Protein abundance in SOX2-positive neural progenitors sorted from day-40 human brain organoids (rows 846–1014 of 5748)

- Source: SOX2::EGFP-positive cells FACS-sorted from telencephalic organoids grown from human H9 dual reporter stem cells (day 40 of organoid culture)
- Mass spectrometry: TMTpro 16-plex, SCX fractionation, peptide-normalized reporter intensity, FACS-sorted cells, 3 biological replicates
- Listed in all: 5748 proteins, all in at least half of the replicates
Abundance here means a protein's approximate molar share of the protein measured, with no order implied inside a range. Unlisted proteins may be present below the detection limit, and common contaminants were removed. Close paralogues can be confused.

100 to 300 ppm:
- AARS1, Alanine--tRNA ligase, cytoplasmic
- ACIN1, Apoptotic chromatin condensation inducer in the nucleus
- ACTL6A, Actin-like protein 6A
- ADAR, Double-stranded RNA-specific adenosine deaminase
- ADK, Adenosine kinase
- AIMP1, Aminoacyl tRNA synthase complex-interacting multifunctional protein 1
- AKAP12, A-kinase anchor protein 12
- ARPC1A, Actin-related protein 2/3 complex subunit 1A
- BAZ1B, Tyrosine-protein kinase BAZ1B
- BCAS2, Pre-mRNA-splicing factor SPF27
- BLMH, Bleomycin hydrolase
- BTF3, Transcription factor BTF3
- CA2, Carbonic anhydrase 2
- CAPNS1, Calpain small subunit 1
- CDK1, Cyclin-dependent kinase 1
- CDK2AP1, Cyclin-dependent kinase 2-associated protein 1
- CELF1, CUGBP Elav-like family member 1
- CGGBP1, CGG triplet repeat-binding protein 1
- CHAMP1, Chromosome alignment-maintaining phosphoprotein 1
- CHMP5, Charged multivesicular body protein 5
- COPB2, Coatomer subunit beta'
- COTL1, Coactosin-like protein
- COX5A, Cytochrome c oxidase subunit 5A, mitochondrial
- COX7C, Cytochrome c oxidase subunit 7C, mitochondrial
- CPSF7, Cleavage and polyadenylation specificity factor subunit 7
- CSNK2A2, Casein kinase II subunit alpha'
- CTDSPL2, CTD small phosphatase-like protein 2
- CUL3, Cullin-3
- CYB5A, Cytochrome b5
- DACH1, Dachshund homolog 1
- DAP, Death-associated protein 1
- DBNL, Drebrin-like protein
- DCK, Deoxycytidine kinase
- DCUN1D1, DCN1-like protein 1
- DDOST, Dolichyl-diphosphooligosaccharide--protein glycosyltransferase 48 kDa subunit
- DDT, D-dopachrome decarboxylase
- DDX21, Nucleolar RNA helicase 2
- DDX46, Probable ATP-dependent RNA helicase DDX46
- DHCR7, 7-dehydrocholesterol reductase
- DLST, Dihydrolipoyllysine-residue succinyltransferase component of 2-oxoglutarate dehydrogenase complex, mitochondrial
- DYNLL2, Dynein light chain 2, cytoplasmic
- ECH1, Delta(3,5)-Delta(2,4)-dienoyl-CoA isomerase, mitochondrial
- EFHD2, EF-hand domain-containing protein D2
- EIF2S3, Eukaryotic translation initiation factor 2 subunit 3
- EIF3I, Eukaryotic translation initiation factor 3 subunit I
- EIF3K, Eukaryotic translation initiation factor 3 subunit K
- EIF4G2, Eukaryotic translation initiation factor 4 gamma 2
- EIF5, Eukaryotic translation initiation factor 5
- ENSA, Alpha-endosulfine
- EPRS1, Bifunctional glutamate/proline--tRNA ligase
- ERP44, Endoplasmic reticulum resident protein 44
- FADS2, Acyl-CoA 6-desaturase
- FAM107B, Protein FAM107B
- FARSB, Phenylalanine--tRNA ligase beta subunit
- FRG1, Protein FRG1
- FTH1, Ferritin heavy chain
- FXR1, RNA-binding protein FXR1
- G3BP2, Ras GTPase-activating protein-binding protein 2
- GARS1, Glycine--tRNA ligase
- GLRX5, Glutaredoxin-related protein 5, mitochondrial
- GLYR1, Cytokine-like nuclear factor N-PAC
- GNG12, Guanine nucleotide-binding protein G(I)/G(S)/G(O) subunit gamma-12
- GTF2A1, Transcription initiation factor IIA subunit 1
- GTF2F1, General transcription factor IIF subunit 1
- HACD3, Very-long-chain (3R)-3-hydroxyacyl-CoA dehydratase 3
- HCFC1, Host cell factor 1
- HDGFL2, Hepatoma-derived growth factor-related protein 2
- HEBP2, Heme-binding protein 2
- HMGN4, High mobility group nucleosome-binding domain-containing protein 4
- HMOX2, Heme oxygenase 2
- HNRNPH2, Heterogeneous nuclear ribonucleoprotein H2
- KIF5B, Kinesin-1 heavy chain
- KYAT3, Kynurenine--oxoglutarate transaminase 3
- LANCL1, Glutathione S-transferase LANCL1
- LMAN2, Vesicular integral-membrane protein VIP36
- LSM14A, Protein LSM14 homolog A
- LSM6, U6 snRNA-associated Sm-like protein LSm6
- LSS, Lanosterol synthase
- LYPLA1, Acyl-protein thioesterase 1
- LZIC, Protein LZIC
- MAGED2, Melanoma-associated antigen D2
- MAP2, Microtubule-associated protein 2
- MBD3, Methyl-CpG-binding domain protein 3
- MCTS1, Malignant T-cell-amplified sequence 1
- MECP2, Methyl-CpG-binding protein 2
- MRPL41, Large ribosomal subunit protein mL41
- MRPS17, Small ribosomal subunit protein uS17m
- MTCH2, Mitochondrial carrier homolog 2
- MTDH, Protein LYRIC
- MTURN, Maturin
- NAA50, N-alpha-acetyltransferase 50
- NAP1L4, Nucleosome assembly protein 1-like 4
- NAXE, NAD(P)H-hydrate epimerase
- NCBP1, Nuclear cap-binding protein subunit 1
- NDUFB1, NADH dehydrogenase [ubiquinone] 1 beta subcomplex subunit 1
- NDUFB10, NADH dehydrogenase [ubiquinone] 1 beta subcomplex subunit 10
- NDUFS6, NADH dehydrogenase [ubiquinone] iron-sulfur protein 6, mitochondrial
- NELFE, Negative elongation factor E
- NFYB, Nuclear transcription factor Y subunit beta
- NUDCD2, NudC domain-containing protein 2
- NUP50, Nuclear pore complex protein Nup50
- NUP62, Nuclear pore glycoprotein p62
- NUP93, Nuclear pore complex protein Nup93
- PAPSS1, Bifunctional 3'-phosphoadenosine 5'-phosphosulfate synthase 1
- PCBD1, Pterin-4-alpha-carbinolamine dehydratase
- PCP4, Calmodulin regulator protein PCP4
- PDCD4, Programmed cell death protein 4
- PDCD6, Programmed cell death protein 6
- PDCD6IP, Programmed cell death 6-interacting protein
- PFKL, ATP-dependent 6-phosphofructokinase, liver type
- PFKM, ATP-dependent 6-phosphofructokinase, muscle type
- PMVK, Phosphomevalonate kinase
- POLR2J, DNA-directed RNA polymerase II subunit RPB11-a
- POLR2L, DNA-directed RNA polymerases I, II, and III subunit RPABC5
- PPIF, Peptidyl-prolyl cis-trans isomerase F, mitochondrial
- PPIL3, Peptidyl-prolyl cis-trans isomerase-like 3
- PPME1, Protein phosphatase methylesterase 1
- PPP1R7, Protein phosphatase 1 regulatory subunit 7
- PRPF38A, Pre-mRNA-splicing factor 38A
- PRPF40A, Pre-mRNA-processing factor 40 homolog A
- PSMB4, Proteasome subunit beta type-4
- PSMD13, 26S proteasome non-ATPase regulatory subunit 13
- PSMD9, 26S proteasome non-ATPase regulatory subunit 9
- PUDP, Pseudouridine-5'-phosphatase
- PYGB, Glycogen phosphorylase, brain form
- RAD21, Double-strand-break repair protein rad21 homolog
- RAE1, mRNA export factor RAE1
- RDX, Radixin
- RNMT, mRNA cap guanine-N(7) methyltransferase
- RPN2, Dolichyl-diphosphooligosaccharide--protein glycosyltransferase subunit 2
- RPRD1B, Regulation of nuclear pre-mRNA domain-containing protein 1B
- RRM1, Ribonucleoside-diphosphate reductase large subunit
- RUFY3, Protein RUFY3
- SAR1A, Small COPII coat GTPase SAR1A
- SART3, Spliceosome associated factor 3, U4/U6 recycling protein
- SCP2, Sterol carrier protein 2
- SDHB, Succinate dehydrogenase [ubiquinone] iron-sulfur subunit, mitochondrial
- SF3A2, Splicing factor 3A subunit 2
- SLC25A11, Mitochondrial 2-oxoglutarate/malate carrier protein
- SMC2, Structural maintenance of chromosomes protein 2
- SNX1, Sorting nexin-1
- SNX3, Sorting nexin-3
- SRSF6, Serine/arginine-rich splicing factor 6
- SUCLA2, Succinate--CoA ligase [ADP-forming] subunit beta, mitochondrial
- SUGP2, SURP and G-patch domain-containing protein 2
- TAGLN2, Transgelin-2
- TAGLN3, Transgelin-3
- TECR, Very-long-chain enoyl-CoA reductase
- TERF2IP, Telomeric repeat-binding factor 2-interacting protein 1
- TIA1, Cytotoxic granule associated RNA binding protein TIA1
- TMED10, Transmembrane emp24 domain-containing protein 10
- TNPO1, Transportin-1
- TOMM40, Mitochondrial import receptor subunit TOM40 homolog
- TP53BP1, TP53-binding protein 1
- TP53I11, Tumor protein p53-inducible protein 11
- TRA2A, Transformer-2 protein homolog alpha
- TSNAX, Translin-associated protein X
- UBAP2L, Ubiquitin-associated protein 2-like
- UBFD1, Ubiquitin domain-containing protein UBFD1
- UQCRC1, Cytochrome b-c1 complex subunit 1, mitochondrial
- UQCRQ, Cytochrome b-c1 complex subunit 8
- USP7, Ubiquitin carboxyl-terminal hydrolase 7
- VPS29, Vacuolar protein sorting-associated protein 29
- VPS35, Vacuolar protein sorting-associated protein 35
- WBP11, WW domain-binding protein 11
- WDR1, WD repeat-containing protein 1
- XRCC1, DNA repair protein XRCC1
- YTHDC1, YTH domain-containing protein 1
- ZNF512, Zinc finger protein 512